## elongation factor 1-gamma (XP_005660855.3), Sus scrofa

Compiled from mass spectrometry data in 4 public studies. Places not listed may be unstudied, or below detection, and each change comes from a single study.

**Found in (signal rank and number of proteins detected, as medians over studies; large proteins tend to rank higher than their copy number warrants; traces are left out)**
- muscle satellite cells — #120 of 2700 (1 study)
- skeletal muscle (upper arm) — #180 of 1600 (1 study)
- skeletal muscle (thigh) — #210 of 1700 (1 study)
- skeletal muscle — #230 of 1800 (2 studies, 210 to 240)
- biceps femoris muscle — #200 of 910 (1 study)
- triceps brachii muscle — #210 of 950 (1 study)
- maxillary alveolar bone — #140 of 430 (1 study)
- mandibular alveolar bone — #160 of 400 (1 study)
- heart — #380 of 1300 (2 studies, 330 to 440)